## POLR2C RNA polymerase II subunit C, Gallus gallus [E1BV97]

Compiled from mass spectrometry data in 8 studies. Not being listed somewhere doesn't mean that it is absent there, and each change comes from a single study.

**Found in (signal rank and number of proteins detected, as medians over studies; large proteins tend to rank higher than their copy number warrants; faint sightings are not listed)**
midbrain	no. 980 of 5800 (1 study)
chondrogenic micromass culture	no. 1200 of 5900 (1 study)
DT40 cells	no. 1400 of 5100 (2 studies, 1100 to 1600)
bursa of Fabricius (Gallus gallus with Reticuloendotheliosis virus)	no. 1500 of 5600 (1 study)
brain	no. 2100 of 6300 (1 study)
liver	no. 3200 of 5300 (1 study)

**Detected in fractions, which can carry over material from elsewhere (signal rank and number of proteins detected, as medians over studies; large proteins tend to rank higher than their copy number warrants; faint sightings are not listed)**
cultured cells, chromosome scaffold	no. 29 of 300 (1 study)
DT40 cells, chromatin	no. 1200 of 4200 (1 study)

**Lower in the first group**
day 15 vs day 1 of chondrogenic culture [chondrogenic micromass cultures from chicken embryonic limb bud chondroprogenitor cells]: 2x (n=3)